Mus musculus Alcam CD166 antigen (entries 1 to 199 of 399)

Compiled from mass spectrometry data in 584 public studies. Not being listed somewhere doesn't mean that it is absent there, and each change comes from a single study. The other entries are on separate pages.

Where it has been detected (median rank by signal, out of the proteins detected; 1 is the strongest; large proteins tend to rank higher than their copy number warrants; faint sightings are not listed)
circle of Willis | no. 110 of 4000 (1 study)
cultured hippocampal neurons | no. 140 of 4400 (1 study)
KP-1 cells | no. 140 of 3600 (1 study)
alveolar type 2 cells | no. 190 of 3700 (1 study)
cortical thymic epithelial cells | no. 200 of 2900 (1 study)
prefrontal cortex | no. 300 of 5600 (4 studies, 220 to 480)
macrophages | no. 340 of 5500 (2 studies, 330 to 360)
KPK cells | no. 310 of 3700 (1 study)
pancreas | no. 570 of 7000 (3 studies, 500 to 810)
striatum | no. 480 of 4700 (11 studies, middle half 400 to 710)
pulmonary artery smooth muscle cells | no. 330 of 2200 (1 study)
embryo head | no. 620 of 7400 (1 study)
Hoxb8-derived macrophages | no. 480 of 4300 (1 study)
urine | no. 330 of 2000 (1 study)
gonadal white adipocytes | no. 690 of 7600 (1 study)
lung | no. 600 of 5000 (21 studies, middle half 390 to 840)
hypothalamus | no. 600 of 5000 (8 studies, middle half 490 to 870)
nucleus accumbens | no. 380 of 1700 (4 studies, 320 to 460)
bronchoalveolar lavage fluid | no. 300 of 1100 (3 studies, 130 to 360)
cortex | no. 480 of 2500 (5 studies, 220 to 1000)
cerebral cortex | no. 650 of 4500 (15 studies, middle half 560 to 780)
ventral tegmental area | no. 560 of 3200 (1 study)
back skin dermis | no. 430 of 1900 (1 study)
colon epithelium (Mus musculus with Citrobacter rodentium) | no. 800 of 6300 (1 study)
reprogrammed hepatocytes | no. 630 of 3800 (1 study)
cerebrospinal fluid | no. 440 of 1800 (5 studies, 260 to 590)
brain | no. 710 of 4400 (46 studies, middle half 590 to 910)
brainstem | no. 750 of 5000 (2 studies, 650 to 850)
ventral mesencephalon | no. 420 of 1500 (1 study)
primary hepatocytes | no. 770 of 4900 (2 studies, 400 to 1100)
RAW264.7 cells (Mus musculus with Streptococcus suis) | no. 590 of 2800 (1 study)
IMG microglial cells | no. 970 of 7700 (2 studies, 860 to 1100)
cerebral microvessels | no. 530 of 2300 (1 study)
kidney glomerulus | no. 1100 of 8800 (1 study)
sublingual gland | no. 700 of 3900 (1 study)
hippocampus | no. 740 of 4200 (43 studies, middle half 570 to 970)
hippocampal neurons | no. 970 of 7300 (2 studies, 550 to 1400)
C2C12 cells | no. 980 of 7200 (1 study)
intestine | no. 1000 of 7600 (3 studies, 750 to 2100)
medial forebrain bundle | no. 450 of 1500 (1 study)
embryonic cerebral cortex | no. 920 of 6200 (2 studies, 860 to 980)
caudate putamen | no. 450 of 1500 (1 study)
bone marrow-derived macrophages (Mus musculus with Mycobacterium avium) | no. 550 of 2100 (1 study)
gastric epithelial cells | no. 790 of 4400 (1 study)
corpus callosum | no. 880 of 5100 (2 studies, 680 to 1100)
pancreatic islets | no. 950 of 5700 (6 studies, 560 to 2100)
cortico-hippocampal neurons | no. 780 of 3800 (1 study)
spinal cord stem cell cultures | no. 890 of 4900 (1 study)
hepatoma cells | no. 1200 of 8600 (1 study)
primary neurons | no. 1200 of 9200 (1 study)
Hepa 1-6 cells | no. 1000 of 6100 (2 studies, 570 to 1500)
medial prefrontal cortex | no. 640 of 2400 (1 study)
iKras PDAC cells | no. 940 of 5100 (1 study)
thalamus | no. 960 of 5200 (2 studies, 750 to 1200)
pancreatic cancer cells | no. 1100 of 7100 (1 study)
N9 microglia | no. 1100 of 6300 (1 study)
frontal cortex | no. 890 of 4200 (3 studies, 460 to 1300)
gonadal white adipose tissue | no. 440 of 1000 (1 study)
bone marrow-derived macrophages | no. 820 of 3600 (13 studies, middle half 510 to 1000)
cortical neurons | no. 1000 of 4900 (9 studies, middle half 840 to 2200)
hepatocytes | no. 1000 of 5300 (4 studies, 300 to 1800)
pancreatic epithelial cells | no. 1100 of 5400 (1 study)
submandibular gland | no. 890 of 3900 (1 study)
MIN6 cells | no. 1300 of 8300 (1 study)
middle cerebral artery | no. 490 of 1100 (1 study)
nucleus pulposus | no. 970 of 4300 (1 study)
cornea | no. 470 of 1000 (2 studies, 440 to 500)
motor cortex | no. 710 of 2100 (1 study)
skin | no. 1200 of 5400 (2 studies, 1100 to 1200)
blood plasma | no. 660 of 1700 (2 studies, 500 to 830)
cornea (Mus musculus with Homo sapiens) | no. 460 of 830 (1 study)
liver-recruited macrophages | no. 1100 of 4600 (1 study)
trachea | no. 570 of 1300 (1 study)
stomach | no. 1400 of 7700 (3 studies, 1300 to 1500)
glomerulus | no. 1300 of 6200 (4 studies, 750 to 1500)
lung tumor | no. 1200 of 5000 (2 studies, 840 to 1500)
podocytes | no. 1200 of 5500 (2 studies, 1000 to 1500)
quadriceps muscle | no. 1100 of 4000 (1 study)
jejunum | no. 1500 of 7600 (2 studies, 880 to 2100)
colon epithelial cells | no. 1300 of 5800 (4 studies, 920 to 1600)
mixed forebrain culture | no. 1000 of 3300 (1 study)
thymus | no. 1600 of 7900 (2 studies, 1000 to 2100)
calvarial osteoblasts | no. 1200 of 4800 (1 study)
thoracic aorta | no. 1600 of 7900 (1 study)
lung fibroblasts | no. 1500 of 7100 (1 study)
RAW264.7 cells | no. 1300 of 4900 (5 studies, 340 to 1500)
cortical cultures (Mus musculus with Human alphaherpesvirus 1) | no. 1200 of 4100 (1 study)
liver | no. 1300 of 4800 (88 studies, middle half 1000 to 1600)
visceral adipose tissue | no. 1500 of 6300 (2 studies, 1200 to 1800)
tenocytes | no. 1500 of 6200 (1 study)
cortical cultures | no. 1300 of 4200 (1 study)
muscle | no. 1100 of 3500 (1 study)
cardiac outflow tract | no. 1500 of 6200 (1 study)
neocortex | no. 1400 of 5100 (1 study)
lung tumor-derived cells | no. 850 of 1800 (1 study)
ear dermis | no. 890 of 2000 (1 study)
hippocampal slice culture | no. 860 of 1800 (1 study)
prostate | no. 1100 of 3100 (2 studies, 640 to 1600)
back skin | no. 1200 of 3600 (1 study)
dentate gyrus granule cell layer | no. 1300 of 3700 (1 study)
hippocampal CA pyramidal cell layer | no. 1300 of 3800 (1 study)
glomeruli | no. 2100 of 9700 (1 study)
LLC cells | no. 1600 of 5500 (1 study)
suprachiasmatic nucleus | no. 840 of 1500 (1 study)
large intestine | no. 1900 of 7300 (1 study)
MutuDC cells | no. 1700 of 6400 (1 study)
pericytes | no. 1600 of 5000 (1 study)
spinal cord | no. 1300 of 3300 (5 studies, 740 to 2100)
NIH-3T3 cells | no. 1800 of 6200 (4 studies, 1500 to 2600)
intestinal epithelial cells | no. 1900 of 7300 (1 study)
CLU177 cells | no. 1500 of 4100 (1 study)
AML12 cells | no. 1500 of 4100 (3 studies, 740 to 1500)
epididymal white adipose tissue | no. 1800 of 5500 (4 studies, 1300 to 2000)
aortic arch | no. 990 of 1700 (1 study)
forebrain | no. 1700 of 4700 (2 studies, 500 to 2900)
Th17 cells | no. 1900 of 6000 (1 study)
aortic root | no. 1200 of 2400 (1 study)
subcutaneous adipose tissue | no. 2000 of 6200 (2 studies)
aorta | no. 1600 of 4000 (4 studies, 860 to 2000)
lymph node T cells | no. 2100 of 7000 (1 study)
small cell lung cancer cells | no. 1900 of 5700 (1 study)
gonadal adipose tissue | no. 2100 of 6400 (1 study)
cerebellum | no. 1600 of 3600 (11 studies, middle half 1500 to 1800)
3T3-L1 adipocytes | no. 1400 of 3000 (1 study)
neural retina | no. 2000 of 6200 (2 studies, 1700 to 2400)
mesangial cells | no. 1500 of 3500 (1 study)
sperm | no. 1700 of 4200 (1 study)
bone marrow-derived dendritic cells | no. 1500 of 3200 (1 study)
T-cell blasts | no. 1700 of 4100 (1 study)
lacrimal gland | no. 1000 of 1500 (1 study)
immortalized bone marrow-derived macrophages | no. 1800 of 4400 (5 studies, 820 to 2600)
dorsal root ganglion | no. 2400 of 7900 (3 studies, 480 to 2800)
sciatic nerve | no. 2200 of 6400 (5 studies, 1000 to 3500)
embryonic fibroblasts | no. 2200 of 6400 (15 studies, middle half 1400 to 2600)
microglia | no. 2200 of 6300 (3 studies, 1600 to 4000)
pancreatic cancer organoids | no. 2000 of 5100 (1 study)
preosteoclasts | no. 2100 of 5600 (1 study)
immortalized macrophages | no. 1700 of 3400 (2 studies, 1300 to 2000)
forepaw | no. 1700 of 3500 (1 study)
astrocytes | no. 2400 of 6800 (2 studies, 1000 to 3700)
EpH4 cells | no. 1200 of 1800 (1 study)
lung adenocarcinoma cells | no. 2100 of 5500 (1 study)
small intestine | no. 2200 of 6000 (2 studies, 1900 to 2600)
J774A.1 cells | no. 2300 of 5900 (1 study)
midbrain | no. 2200 of 5100 (1 study)
colon | no. 1800 of 3700 (10 studies, middle half 1400 to 2200)
renal proximal tubule cells | no. 1400 of 2000 (1 study)
cecum | no. 2100 of 4200 (1 study)
olfactory bulb | no. 1900 of 3600 (3 studies, 1400 to 2500)
cortical neurons (Mus musculus with West Nile virus) | no. 2300 of 4800 (1 study)
small intestine epithelium | no. 2300 of 4900 (1 study)
distal colon | no. 2500 of 6000 (1 study)
intestinal crypts | no. 2000 of 3800 (2 studies, 1200 to 2800)
colon (Mus musculus with Citrobacter rodentium) | no. 2300 of 4700 (1 study)
primary myoblasts | no. 2400 of 5000 (2 studies, 1700 to 3200)
testis | no. 2900 of 7200 (3 studies, 2600 to 5200)
retina | no. 2400 of 4800 (7 studies, 1900 to 3500)
alveolar macrophages | no. 2200 of 4000 (1 study)
BV-2 cells | no. 2700 of 6200 (3 studies, 2300 to 3100)
cortical astrocytes | no. 2800 of 6500 (1 study)
natural killer cells | no. 2400 of 4600 (1 study)
CD8+ T cells | no. 3000 of 6900 (8 studies, middle half 2600 to 3300)
cytotoxic T cells | no. 3000 of 6700 (4 studies, 2500 to 3700)
kidney | no. 2700 of 5500 (18 studies, middle half 2000 to 3200)
heart | no. 2400 of 4500 (3 studies, 1500 to 3000)
activated B cells | no. 3200 of 7800 (2 studies, 2700 to 3800)
peritoneal macrophages | no. 3000 of 6800 (1 study)
Paneth cells (Mus musculus with Salmonella enterica) | no. 2600 of 4600 (1 study)
subcutaneous white adipose tissue | no. 3000 of 6100 (3 studies, 2500 to 3000)
blood myeloid cells | no. 2900 of 6000 (1 study)
kidney tubules | no. 3000 of 6100 (2 studies, 2600 to 3300)
B cells | no. 3300 of 7000 (2 studies, 2000 to 4500)
spinal cord neural stem cells | no. 2900 of 5400 (1 study)
MEF cells | no. 2800 of 5100 (1 study)
proximal colon | no. 3000 of 5900 (1 study)
calvaria | no. 2700 of 4600 (1 study)
Th2 cells | no. 3400 of 7200 (2 studies, 3000 to 3900)
Paneth cells | no. 2700 of 4600 (1 study)
mIMCD-3 cells | no. 2800 of 4700 (1 study)
BMA3.1A7 cells | no. 3100 of 5500 (1 study)
spermatocytes | no. 3500 of 7000 (1 study)
hippocampal graft (Homo sapiens with Mus musculus) | no. 3700 of 7600 (1 study)
skeletal muscle | no. 3100 of 5600 (2 studies, 2500 to 3800)
intestinal organoids | no. 3100 of 5300 (2 studies, 2300 to 3900)
pelvis | no. 3400 of 6100 (1 study)
spleen | no. 3800 of 7800 (6 studies, 2600 to 4900)
peritoneal exudate cells | no. 3000 of 4700 (1 study)
ileum | no. 3400 of 6100 (1 study)
bEnd.3 cells | no. 3200 of 5300 (2 studies, 3000 to 3400)
neuroblastoma tumor | no. 4000 of 8200 (2 studies, 3600 to 4500)
femur | no. 3500 of 6200 (1 study)
skin fibroblasts | no. 3300 of 5400 (1 study)
cultured microglia | no. 3900 of 7000 (1 study)
paw skin | no. 4000 of 6900 (2 studies, 3700 to 4200)
ovary | no. 4000 of 6900 (2 studies, 3700 to 4300)
posterior presomitic mesoderm | no. 4400 of 7800 (1 study)
head | no. 3800 of 5800 (1 study)
embryo | no. 3800 of 5700 (1 study)
brown adipose tissue | no. 4500 of 7900 (1 study)